**PSMB3 (Proteasome subunit beta), Felis catus**

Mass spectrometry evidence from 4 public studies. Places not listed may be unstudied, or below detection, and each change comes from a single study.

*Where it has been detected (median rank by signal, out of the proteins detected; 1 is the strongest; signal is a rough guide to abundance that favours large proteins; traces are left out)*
- brain — no. 560 of 1300 (1 study)
- skeletal muscle — no. 860 of 2100 (1 study)
- connective tissue — no. 880 of 1800 (1 study)
- oocytes — no. 1300 of 3200 (1 study)
- renal cortex — no. 1400 of 2600 (1 study)